# Chlorocebus sabaeus SPG7 matrix AAA peptidase subunit, paraplegin (SPG7)

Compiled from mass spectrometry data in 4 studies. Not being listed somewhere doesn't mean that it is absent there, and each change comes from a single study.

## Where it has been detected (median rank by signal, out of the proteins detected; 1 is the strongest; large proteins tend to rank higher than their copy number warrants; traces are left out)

* Vero E6 cells	#1300 of 5100 (2 studies, 1100 to 1600)
* Vero E6 cells (Chlorocebus sabaeus with Severe acute respiratory syndrome coronavirus 2)	#1600 of 4400 (3 studies, 1600 to 1900)
* COS-7 cells	#4000 of 7900 (1 study)